## C4B63_51g98 (Guanine nucleotide-binding protein subunit beta-like protein), Trypanosoma cruzi

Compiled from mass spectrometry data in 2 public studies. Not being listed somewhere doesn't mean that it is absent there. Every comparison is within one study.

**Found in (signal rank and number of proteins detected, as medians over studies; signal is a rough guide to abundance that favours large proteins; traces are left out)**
• trypomastigotes  no. 17 of 2300 (1 study)
• cultured cells (Trypanosoma cruzi with Rattus norvegicus)  no. 1700 of 3100 (1 study)
• cultured cells  no. 2000 of 3200 (1 study)